## Escherichia coli cspB (Cold shock-like protein CspB) [P36995]

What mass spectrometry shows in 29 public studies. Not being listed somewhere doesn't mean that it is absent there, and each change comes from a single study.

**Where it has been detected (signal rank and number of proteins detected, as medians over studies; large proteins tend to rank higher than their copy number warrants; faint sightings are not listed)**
biofilm	rank 110 of 2400 (1 study)
cultured cells (Escherichia coli with Escherichia phage hildybeyeler)	rank 480 of 2400 (1 study)
cultured cells	rank 760 of 2000 (20 studies, middle half 550 to 1300)
cultured cells (Escherichia coli with Escherichia virus T7)	rank 1900 of 2700 (1 study)

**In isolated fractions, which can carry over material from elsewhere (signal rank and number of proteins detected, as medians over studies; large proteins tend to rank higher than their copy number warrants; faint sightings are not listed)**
cultured cells, ribosomes	rank 120 of 660 (1 study)
cultured cells, soluble fraction	rank 270 of 2100 (1 study)
cultured cells, OOPS interphase	rank 310 of 1100 (1 study)

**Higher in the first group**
Escherichia coli K-12 cells growing in LB | 45 min outgrowth vs stationary phase (0 min) | quantified only in 45 min (n=2)
Escherichia coli K-12 cells growing in LB | 90 min outgrowth vs stationary phase (0 min) | quantified only in 90 min (n=2)
Escherichia coli K-12 cells growing in LB | 15 min outgrowth vs stationary phase (0 min) | quantified only in 15 min (n=2)
Escherichia coli K-12 MG1655 cells grown in Gutnick minimal medium and nitrogen-starved for 24 h | sdsR deletion vs wild type | 4.2× (n=3)

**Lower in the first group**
Escherichia coli K-12 cells | editing-deficient IleRS vs wild-type IleRS, both with clpB deletion and valine added | 1.8× (n=4)
Escherichia coli K-12 cells | valine added vs no addition, editing-deficient IleRS with clpB deletion | 2× (n=4)
Escherichia coli K12 cells recovered from titanium discs after 24 h | nanopillar surface NW-850-5 vs smooth titanium control surface | 2× (n=3)
uropathogenic Escherichia coli CFT073 cells grown in MOPS glucose minimal medium | fur deletion vs wild type, anaerobic growth | 66× (n=3)
uropathogenic Escherichia coli CFT073 cells grown in MOPS glucose minimal medium | fur ryhB double deletion vs wild type, anaerobic growth | 3.6× (n=3)
uropathogenic Escherichia coli CFT073 cells grown in MOPS glucose minimal medium | aerobic vs anaerobic growth, wild type | 61× (n=3)
Escherichia coli K-12 MG1655 cells grown in MOPS glucose minimal medium | fur deletion vs wild type, anaerobic growth | 11× (n=3)
Escherichia coli K-12 MG1655 cells grown in MOPS glucose minimal medium | aerobic vs anaerobic growth, wild type | 120× (n=3)
Escherichia coli K-12 cultures grown in LB | carbon starvation (4 h in M9 salts without carbon) vs exponential growth in LB | quantified only in exponential (n=2)
Escherichia coli K-12 DH5α cells grown in M9LB medium | exponential phase vs lag phase | 3× (n=3)
Escherichia coli K-12 DH5α cells grown in M9LB medium | early stationary phase vs exponential phase | 2.2× (n=3)
OOPS interphase (protein-RNA adducts) from UV-cross-linked Escherichia coli K-12 DH5α cells grown in M9LB medium | exponential phase vs lag phase | 6.3× (n=3)
OOPS interphase (protein-RNA adducts) from UV-cross-linked Escherichia coli K-12 DH5α cells grown in M9LB medium | early stationary phase vs exponential phase | 1.7× (n=3)
Escherichia coli K-12 MG1655 cells grown in Gutnick minimal medium and nitrogen-starved for 24 h | hfq deletion vs wild type | 2.2× (n=3)
Escherichia coli K-12 MG1655 cultures | 5x rnpA49 amplification vs rnpA49 parent, both at 30 C | 1.5× (n=2)
soluble fraction of E. coli delta metC cells grown in minimal medium to stationary phase | Resc4 expression vs natural metC expression | 11× (n=3)